# Ggact – Gamma-glutamylaminecyclotransferase, Rattus norvegicus

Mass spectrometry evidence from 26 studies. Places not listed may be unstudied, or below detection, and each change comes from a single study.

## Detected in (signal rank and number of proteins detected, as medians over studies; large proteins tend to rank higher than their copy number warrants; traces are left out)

  cultured neuronal cells	no. 1600 of 6300 (1 study)
  frontal cortex	no. 1500 of 4800 (1 study)
  liver	no. 1700 of 3400 (7 studies, 930 to 2600)
  kidney	no. 1900 of 4000 (4 studies, 1200 to 2300)
  testis	no. 1800 of 3000 (4 studies, 1300 to 2000)
  brain	no. 2500 of 5800 (2 studies, 1900 to 3100)
  spleen	no. 1800 of 2600 (1 study)
  thymus	no. 2200 of 3800 (1 study)
  INS-1E cells	no. 3900 of 10000 (1 study)
  spinal cord	no. 3100 of 6200 (3 studies, 3100 to 3900)
  PC12 cells	no. 2400 of 3600 (3 studies, 750 to 2700)
  INS-1 cells	no. 3200 of 5000 (1 study)
  hippocampus	no. 4600 of 8500 (2 studies, 3600 to 5600)
  neurointermediate lobe of pituitary	no. 4900 of 7400 (2 studies, 4600 to 5200)

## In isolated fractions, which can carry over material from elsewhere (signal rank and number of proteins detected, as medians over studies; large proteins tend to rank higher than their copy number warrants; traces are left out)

  INS-1E cells, cytoplasm	no. 1600 of 6800 (1 study)

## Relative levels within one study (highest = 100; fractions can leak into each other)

  liver 100, kidney 67, testis 55, spleen 22, down to lung 13
  kidney 100, testis 96, lung 23
  fractions of INS-1E cells: cytoplasm 100, whole 28

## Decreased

  ATG5 knockout vs wild type, in rat PC12 cells (total cell lysate): 1.7× (n=3)

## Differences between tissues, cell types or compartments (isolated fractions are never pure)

  cytoplasm vs total lysate, in Rattus norvegicus INS-1E cells: 2.7× higher (n=3)
  membrane fraction vs total lysate, in Rattus norvegicus INS-1E cells: quantified only in total (n=3)
  nucleus vs total lysate, in Rattus norvegicus INS-1E cells: quantified only in total (n=3)
  kidney vs lung, in Rattus norvegicus: 5.5× higher (n=8, technical repeats)
  liver vs brain, in Rattus norvegicus: 4.7× higher (n=8, technical repeats)
  lung vs kidney, in Rattus norvegicus: 4.5× lower (n=4)